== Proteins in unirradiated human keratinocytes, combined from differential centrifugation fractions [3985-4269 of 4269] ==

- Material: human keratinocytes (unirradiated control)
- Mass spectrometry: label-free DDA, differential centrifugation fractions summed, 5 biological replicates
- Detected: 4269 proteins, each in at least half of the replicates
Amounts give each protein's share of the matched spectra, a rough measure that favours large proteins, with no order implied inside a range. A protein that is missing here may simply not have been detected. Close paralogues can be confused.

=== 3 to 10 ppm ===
ATP-binding cassette sub-family B member 10, mitochondrial (ABCB10) [Q9NRK6]; Costars family protein ABRACL (ABRACL) [Q9P1F3]; Isobutyryl-CoA dehydrogenase, mitochondrial (ACAD8) [Q9UKU7]; Acyl-coenzyme A thioesterase 2, mitochondrial (ACOT2/ACOT1) [P49753]; Malonate--CoA ligase ACSF3, mitochondrial (ACSF3) [Q4G176]; Long-chain-fatty-acid--CoA ligase 5 (ACSL5) [Q9ULC5]; Actin-related protein 10 (ACTR10) [Q9NZ32]; Actin-related protein 5 (ACTR5) [Q9H9F9]; Gamma-adducin (ADD3) [Q9UEY8]; ATPase family gene 2 protein homolog A (AFG2A) [Q8NB90]; A-kinase anchor protein 8 (AKAP8) [O43823]; A-kinase anchor protein 9 (AKAP9) [Q99996]; Aldehyde dehydrogenase X, mitochondrial (ALDH1B1) [P30837]; Alpha-ketoglutarate-dependent dioxygenase alkB homolog 3 (ALKBH3) [Q96Q83]; E3 ubiquitin-protein ligase AMFR (AMFR) [Q9UKV5]; AMP deaminase 2 (AMPD2) [Q01433]; Ankyrin repeat and SAM domain-containing protein 1A (ANKS1A) [Q92625]; DNA dC->dU-editing enzyme APOBEC-3F (APOBEC3F) [Q8IUX4]; ADP-ribosylation factor GTPase-activating protein 3 (ARFGAP3) [Q9NP61]; E3 ubiquitin-protein ligase ARIH2 (ARIH2) [O95376]; ADP-ribosylation factor-like protein 2 (ARL2) [P36404]; ADP-ribosylation factor-like protein 6-interacting protein 4 (ARL6IP4) [Q66PJ3]; ADP-ribosylation factor-like protein 6-interacting protein 6 (ARL6IP6) [Q8N6S5]; Cysteine protease ATG4B (ATG4B) [Q9Y4P1]; Ubiquitin-like modifier-activating enzyme ATG7 (ATG7) [O95352]; Phospholipid-transporting ATPase IF (ATP11B) [Q9Y2G3].
V-type proton ATPase subunit S1 (ATP6AP1) [Q15904]; Probable phospholipid-transporting ATPase IIB (ATP9B/ATP9A) [O43861]; Attractin (ATRN) [O75882]; Breast cancer anti-estrogen resistance protein 3 (BCAR3) [O75815]; Branched-chain-amino-acid aminotransferase, cytosolic (BCAT1) [P54687]; BET1-like protein (BET1L) [Q9NYM9]; BLOC-1-related complex subunit 7 (BORCS7) [Q96B45]; Bromodomain-containing protein 3 (BRD3) [Q15059]; UPF0489 protein C5orf22 (C5orf22) [Q49AR2]; Calmodulin-regulated spectrin-associated protein 1 (CAMSAP1) [Q5T5Y3]; Calmodulin-regulated spectrin-associated protein 2 (CAMSAP2) [Q08AD1]; Calmodulin-regulated spectrin-associated protein 3 (CAMSAP3) [Q9P1Y5]; Soluble calcium-activated nucleotidase 1 (CANT1) [Q8WVQ1]; Caspase recruitment domain-containing protein 10 (CARD10) [Q9BWT7]; Coiled-coil domain-containing protein 178 (CCDC178) [Q5BJE1]; Coiled-coil domain-containing protein 93 (CCDC93) [Q567U6]; Anaphase-promoting complex subunit CDC26 (CDC26) [Q8NHZ8]; Borealin (CDCA8) [Q53HL2]; Cyclin-dependent kinase 4 (CDK4) [P11802]; Phosphatidate cytidylyltransferase 2 (CDS2) [O95674]; CCAAT/enhancer-binding protein beta (CEBPB) [P17676]; Centromere protein V (CENPV) [Q7Z7K6]; Centrosomal protein of 131 kDa (CEP131) [Q9UPN4]; Centrosomal protein of 55 kDa (CEP55) [Q53EZ4]; Small ribosomal subunit protein mS37 (CHCHD1) [Q96BP2]; Charged multivesicular body protein 4c (CHMP4C) [Q96CF2].
CDGSH iron-sulfur domain-containing protein 3, mitochondrial (CISD3) [P0C7P0]; Cytoskeleton-associated protein 2 (CKAP2) [Q8WWK9]; CLIP-associating protein 2 (CLASP2) [O75122]; H(+)/Cl(-) exchange transporter 7 (CLCN7) [P51798]; Claudin-12 (CLDN12) [P56749]; Protein CLEC16A (CLEC16A) [Q2KHT3]; Protein CMSS1 (CMSS1) [Q9BQ75]; Cleavage and polyadenylation specificity factor subunit 4 (CPSF4) [O95639]; Cysteine-rich PDZ-binding protein (CRIPT) [Q9P021]; Casein kinase I isoform epsilon (CSNK1E) [P49674]; Casein kinase I isoform gamma-3 (CSNK1G3) [Q9Y6M4]; RNA polymerase II subunit A C-terminal domain phosphatase (CTDP1) [Q9Y5B0]; CTD small phosphatase-like protein 2 (CTDSPL2) [Q05D32]; RNA polymerase-associated protein CTR9 homolog (CTR9) [Q6PD62]; Cullin-5 (CUL5) [Q93034]; Copper homeostasis protein cutC homolog (CUTC) [Q9NTM9]; Cytochrome P450 1B1 (CYP1B1) [Q16678]; Death-associated protein kinase 1 (DAPK1) [P53355]; Drebrin (DBN1) [Q16643]; Discoidin, CUB and LCCL domain-containing protein 2 (DCBLD2) [Q96PD2]; DET1- and DDB1-associated protein 1 (DDA1) [Q9BW61]; Probable ATP-dependent RNA helicase DDX10 (DDX10) [Q13206]; Dehydrogenase/reductase SDR family member 13 (DHRS13) [Q6UX07]; Protein diaphanous homolog 3 (DIAPH3) [Q9NSV4]; Desmocollin-2 (DSC2) [Q02487]; Extracellular matrix protein 1 (ECM1) [Q16610].
Protein ECT2 (ECT2) [Q9H8V3]; EGF-containing fibulin-like extracellular matrix protein 1 (EFEMP1) [Q12805]; eIF-2-alpha kinase GCN2 (EIF2AK4) [Q9P2K8]; General transcription and DNA repair factor IIH helicase/translocase subunit XPB (ERCC3) [P19447]; Transcription factor ETV6 (ETV6) [P41212]; Protein phosphatase EYA3 (EYA3) [Q99504]; Tumor necrosis factor receptor superfamily member 6 (FAS) [P25445]; F-box only protein 3 (FBXO3) [Q9UK99]; Fibroblast growth factor-binding protein 1 (FGFBP1) [Q14512]; Peptidyl-prolyl cis-trans isomerase FKBP9 (FKBP9/FKBP9P1) [O95302]; Filaggrin-2 (FLG2) [Q5D862]; Formin-binding protein 1-like (FNBP1L) [Q5T0N5]; Hepatocyte nuclear factor 3-alpha (FOXA1/FOXA3) [P55317]; GA-binding protein alpha chain (GABPA) [Q06546]; Gigaxonin (GAN) [Q9H2C0]; Ganglioside-induced differentiation-associated protein 1 (GDAP1) [Q8TB36]; Ganglioside-induced differentiation-associated protein 2 (GDAP2) [Q9NXN4]; Ribosome-releasing factor 2, mitochondrial (GFM2) [Q969S9]; Ganglioside GM2 activator (GM2A) [P17900]; Maleylacetoacetate isomerase (GSTZ1) [O43708]; General transcription factor IIE subunit 1 (GTF2E1) [P29083]; General transcription factor 3C polypeptide 1 (GTF3C1) [Q12789]; General transcription factor 3C polypeptide 5 (GTF3C5) [Q9Y5Q8]; 5'-deoxynucleotidase HDDC2 (HDDC2) [Q7Z4H3]; E3 ISG15--protein ligase HERC5 (HERC5) [Q9UII4]; Hippocalcin-like protein 1 (HPCAL1/NCALD/HPCA) [P37235].
3-keto-steroid reductase/17-beta-hydroxysteroid dehydrogenase 7 (HSD17B7) [P56937]; Indoleamine 2,3-dioxygenase 1 (IDO1) [P14902]; Integrator complex subunit 7 (INTS7) [Q9NVH2]; Iron-sulfur cluster assembly 2 homolog, mitochondrial (ISCA2) [Q86U28]; Interferon-stimulated 20 kDa exonuclease-like 2 (ISG20L2) [Q9H9L3]; T-cell immunomodulatory protein (ITFG1) [Q8TB96]; Bifunctional arginine demethylase and lysyl-hydroxylase JMJD6 (JMJD6) [Q6NYC1]; Transcription factor Jun (JUN) [P05412]; BTB/POZ domain-containing protein KCTD5 (KCTD5) [Q9NXV2]; Kinesin-like protein KIF13A (KIF13A) [Q9H1H9]; Kelch domain-containing protein 4 (KLHDC4) [Q8TBB5]; Histone-lysine N-methyltransferase 2A (KMT2A) [Q03164]; Kinetochore-associated protein 1 (KNTC1) [P50748]; Importin subunit alpha-5 (KPNA1) [P52294]; Keratin, type II cuticular Hb4 (KRT84) [Q9NSB2]; La-related protein 7 (LARP7) [Q4G0J3]; LETM1 domain-containing protein 1 (LETMD1) [Q6P1Q0]; Volume-regulated anion channel subunit LRRC8D (LRRC8D) [Q7L1W4]; Lysophospholipase-like protein 1 (LYPLAL1) [Q5VWZ2]; Dual specificity mitogen-activated protein kinase kinase 7 (MAP2K7) [O14733]; Target of rapamycin complex 2 subunit MAPKAP1 (MAPKAP1) [Q9BPZ7]; MAP kinase-activated protein kinase 3 (MAPKAPK3) [Q16644]; Microtubule-associated serine/threonine-protein kinase 4 (MAST4) [O15021]; Protein max (MAX) [P61244]; Methyl-CpG-binding domain protein 1 (MBD1) [Q9UIS9]; Mediator of DNA damage checkpoint protein 1 (MDC1) [Q14676].
Mediator of RNA polymerase II transcription subunit 16 (MED16) [Q9Y2X0]; Mediator of RNA polymerase II transcription subunit 4 (MED4) [Q9NPJ6]; Microfibrillar-associated protein 1 (MFAP1) [P55081]; MIT domain-containing protein 1 (MITD1) [Q8WV92]; DNA mismatch repair protein Mlh1 (MLH1) [P40692]; Malonyl-CoA decarboxylase, mitochondrial (MLYCD) [O95822]; CDK-activating kinase assembly factor MAT1 (MNAT1) [P51948]; Protein MON2 homolog (MON2) [Q7Z3U7]; U3 small nucleolar ribonucleoprotein protein MPP10 (MPHOSPH10) [O00566]; Metallophosphoesterase domain-containing protein 1 (MPPED1/MPPED2) [O15442]; Mitochondrial inner membrane protein Mpv17 (MPV17) [P39210]; Large ribosomal subunit protein mL42 (MRPL42) [Q9Y6G3]; Large ribosomal subunit protein mL63 (MRPL57) [Q9BQC6]; Small ribosomal subunit protein bS16m (MRPS16) [Q9Y3D3]; Small ribosomal subunit protein bS18m (MRPS18C) [Q9Y3D5]; Small ribosomal subunit protein mS33 (MRPS33) [Q9Y291]; Small ribosomal subunit protein uS5m (MRPS5) [P82675]; Protein misato homolog 1 (MSTO1) [Q9BUK6]; Metastasis-associated protein MTA1 (MTA1) [Q13330]; Microtubule cross-linking factor 2 (MTCL2) [O94964]; Translation initiation factor IF-2, mitochondrial (MTIF2) [P46199]; Phosphatidylinositol-3,5-bisphosphate 3-phosphatase MTMR2 (MTMR2) [Q13614]; Phosphatidylinositol-3,5-bisphosphate 3-phosphatase MTMR6 (MTMR6) [Q9Y217]; Metaxin-3 (MTX3) [Q5HYI7]; Myosin light chain 6B (MYL6B) [P14649]; Unconventional myosin-IXb (MYO9B) [Q13459].
NGFI-A-binding protein 1 (NAB1) [Q13506]; NAD kinase 2, mitochondrial (NADK2) [Q4G0N4]; ATP-dependent (S)-NAD(P)H-hydrate dehydratase (NAXD) [Q8IW45]; Nibrin (NBN) [O60934]; NADPH-dependent diflavin oxidoreductase 1 (NDOR1) [Q9UHB4]; NADH dehydrogenase (ubiquinone) complex I, assembly factor 6 (NDUFAF6) [Q330K2]; Serine/threonine-protein kinase Nek7 (NEK7/NEK6) [Q8TDX7]; Protein NipSnap homolog 3A (NIPSNAP3A) [Q9UFN0]; Nucleolar protein 12 (NOL12) [Q9UGY1]; Nucleolar protein 9 (NOP9) [Q86U38]; Ribosyldihydronicotinamide dehydrogenase [quinone] (NQO2) [P16083]; 8-oxo-dGDP phosphatase NUDT18 (NUDT18) [Q6ZVK8]; ADP-ribose glycohydrolase OARD1 (OARD1) [Q9Y530]; Metalloendopeptidase OMA1, mitochondrial (OMA1) [Q96E52]; Pre-B-cell leukemia transcription factor 1 (PBX1) [P40424]; Pterin-4-alpha-carbinolamine dehydratase (PCBD1) [P61457]; Programmed cell death protein 2-like (PDCD2L) [Q9BRP1]; PHD and RING finger domain-containing protein 1 (PHRF1) [Q9P1Y6]; E3 SUMO-protein ligase PIAS1 (PIAS1/PIAS2) [O75925]; PIN2/TERF1-interacting telomerase inhibitor 1 (PINX1) [Q96BK5]; Pleckstrin homology domain-containing family A member 5 (PLEKHA5) [Q9HAU0]; Pleckstrin homology domain-containing family F member 1 (PLEKHF1) [Q96S99]; Bifunctional polynucleotide phosphatase/kinase (PNKP) [Q96T60]; Protein O-glucosyltransferase 2 (POGLUT2) [Q6UW63]; DNA-directed RNA polymerase I subunit RPA2 (POLR1B) [Q9H9Y6]; Proteasome maturation protein (POMP) [Q9Y244].
POTE ankyrin domain family member J (POTEJ) [P0CG39]; Protoporphyrinogen oxidase (PPOX) [P50336]; Protein phosphatase 1 regulatory subunit 3D (PPP1R3D) [O95685]; Neurabin-2 (PPP1R9B) [Q96SB3]; Serine/threonine-protein phosphatase 4 regulatory subunit 3A (PPP4R3A) [Q6IN85]; 5'-AMP-activated protein kinase subunit gamma-1 (PRKAG1/PRKAG2) [P54619]; Mitochondrial ribonuclease P catalytic subunit (PRORP) [O15091]; Proline and serine-rich protein 2 (PROSER2) [Q86WR7]; Prospero homeobox protein 1 (PROX1) [Q92786]; Phosphatidylserine synthase 1 (PTDSS1) [P48651]; Pseudouridine-5'-phosphatase (PUDP) [Q08623]; Glutamyl-tRNA(Gln) amidotransferase subunit A, mitochondrial (QRSL1) [Q9H0R6]; Rab-like protein 2A (RABL2A/RABL2B) [Q9UBK7]; Retinoic acid-induced protein 1 (RAI1) [Q7Z5J4]; Ras-specific guanine nucleotide-releasing factor RalGPS2 (RALGPS2) [Q86X27]; Rap guanine nucleotide exchange factor-like 1 (RAPGEFL1) [Q9UHV5]; Ras-associated and pleckstrin homology domains-containing protein 1 (RAPH1) [Q70E73]; Ras GTPase-activating protein nGAP (RASAL2) [Q9UJF2]; RNA-binding protein 4B (RBM4B) [Q9BQ04]; RNA-binding protein 7 (RBM7) [Q9Y580]; Replication factor C subunit 1 (RFC1) [P35251]; Replication factor C subunit 5 (RFC5) [P40937]; Regulator of G-protein signaling 19 (RGS19) [P49795]; Regulator of G-protein signaling 20 (RGS20) [O76081]; E3 ubiquitin ligase RNF121 (RNF121) [Q9H920]; E3 ubiquitin-protein ligase RNF185 (RNF185) [Q96GF1].
mRNA cap guanine-N(7) methyltransferase (RNMT) [O43148]; Retinitis pigmentosa 9 protein (RP9) [Q8TA86]; Ribosome production factor 1 (RPF1) [Q9H9Y2]; Ribonuclease P protein subunit p38 (RPP38) [P78345]; SAP30-binding protein (SAP30BP) [Q9UHR5]; Protein SCAF11 (SCAF11) [Q99590]; SR-related and CTD-associated factor 4 (SCAF4) [O95104]; Epimerase family protein SDR39U1 (SDR39U1) [Q9NRG7]; Selenoprotein F (SELENOF) [O60613]; Sentrin-specific protease 3 (SENP3) [Q9H4L4]; Serpin B8 (SERPINB8) [P50452]; Actin-histidine N-methyltransferase (SETD3) [Q86TU7]; Sideroflexin-4 (SFXN4) [Q6P4A7]; SH3 domain-binding protein 5-like (SH3BP5L) [Q7L8J4]; Solute carrier family 12 member 4 (SLC12A4) [Q9UP95]; Mitochondrial ornithine transporter 1 (SLC25A15) [Q9Y619]; Equilibrative nucleoside transporter 1 (SLC29A1) [Q99808]; SLC35A4 upstream open reading frame protein (SLC35A4) [L0R6Q1]; Adenosine 3'-phospho 5'-phosphosulfate transporter 1 (SLC35B2) [Q8TB61]; Metal cation symporter ZIP14 (SLC39A14) [Q15043]; Ribosome biogenesis protein SLX9 homolog (SLX9) [Q9NSI2]; Mothers against decapentaplegic homolog 2 (SMAD2) [Q15796]; Nonsense-mediated mRNA decay factor SMG8 (SMG8) [Q8ND04]; Protein-lysine N-trimethyltransferase SMYD5 (SMYD5) [Q6GMV2]; Sorting nexin-8 (SNX8) [Q9Y5X2]; Ankyrin repeat domain-containing protein SOWAHC (SOWAHC) [Q53LP3].
Sperm-associated antigen 7 (SPAG7) [O75391]; Spermatogenesis-associated serine-rich protein 2 (SPATS2) [Q86XZ4]; Msx2-interacting protein (SPEN) [Q96T58]; STING ER exit protein (STEEP1) [Q9H5V9]; Syntaxin-binding protein 5 (STXBP5) [Q5T5C0]; Transcription elongation factor SPT4 (SUPT4H1) [P63272]; Tax1-binding protein 1 (TAX1BP1) [Q86VP1]; TBC1 domain family member 13 (TBC1D13) [Q9NVG8]; Transcription elongation factor A protein-like 5 (TCEAL5/TCEAL6/TCEAL3) [Q5H9L2]; V-type proton ATPase 116 kDa subunit a 3 (TCIRG1) [Q13488]; Tudor and KH domain-containing protein (TDRKH) [Q9Y2W6]; Dimethyladenosine transferase 2, mitochondrial (TFB2M) [Q9H5Q4]; Transforming growth factor-beta-induced protein ig-h3 (TGFBI) [Q15582]; THAP domain-containing protein 11 (THAP11) [Q96EK4]; THO complex subunit 1 (THOC1) [Q96FV9]; tRNA (guanine(6)-N(2))-methyltransferase THUMP3 (THUMPD3) [Q9BV44]; Mitochondrial import inner membrane translocase subunit Tim17-A (TIMM17A) [Q99595]; Translation machinery-associated protein 7 (TMA7) [Q9Y2S6]; Transmembrane protein 106B (TMEM106B) [Q9NUM4]; Transmembrane protein 201 (TMEM201) [Q5SNT2]; Transmembrane and ubiquitin-like domain-containing protein 2 (TMUB2) [Q71RG4]; TOX high mobility group box family member 3 (TOX3/TOX4/TOX) [O15405]; TPR and ankyrin repeat-containing protein 1 (TRANK1) [O15050]; Trafficking protein particle complex subunit 11 (TRAPPC11) [Q7Z392]; Triple functional domain protein (TRIO) [O75962]; CCA tRNA nucleotidyltransferase 1, mitochondrial (TRNT1) [Q96Q11].
Tuberin (TSC2) [P49815]; Tetraspanin-3 (TSPAN3) [O60637]; Testis-specific Y-encoded-like protein 1 (TSPYL1) [Q9H0U9]; Ubiquitin conjugation factor E4 B (UBE4B) [O95155]; Ubiquitin-like domain-containing CTD phosphatase 1 (UBLCP1) [Q8WVY7]; E3 ubiquitin-protein ligase UBR2 (UBR2) [Q8IWV8]; RING finger protein unkempt homolog (UNK) [Q9C0B0]; Ubiquitin carboxyl-terminal hydrolase 11 (USP11) [P51784]; Ubiquitin carboxyl-terminal hydrolase 9Y (USP9Y) [O00507]; Small subunit processome component 20 homolog (UTP20) [O75691]; Intermembrane lipid transfer protein VPS13A (VPS13A) [Q96RL7]; Vam6/Vps39-like protein (VPS39) [Q96JC1]; Integrator complex assembly factor WDR73 (WDR73) [Q6P4I2]; Exportin-4 (XPO4) [Q9C0E2]; Protein YIPF6 (YIPF6) [Q96EC8]; Protein yippee-like 5 (YPEL5) [P62699]; Threonylcarbamoyl-AMP synthase (YRDC) [Q86U90]; 3'-5' RNA helicase YTHDC2 (YTHDC2) [Q9H6S0]; Zinc finger C2HC domain-containing protein 1A (ZC2HC1A) [Q96GY0]; Zinc finger CCCH domain-containing protein 13 (ZC3H13) [Q5T200]; Zinc finger CCCH domain-containing protein 7B (ZC3H7B) [Q9UGR2]; Zinc finger CCHC domain-containing protein 3 (ZCCHC3) [Q9NUD5]; AN1-type zinc finger protein 1 (ZFAND1) [Q8TCF1]; Zinc finger FYVE domain-containing protein 16 (ZFYVE16) [Q7Z3T8]; Zinc finger HIT domain-containing protein 2 (ZNHIT2) [Q9UHR6].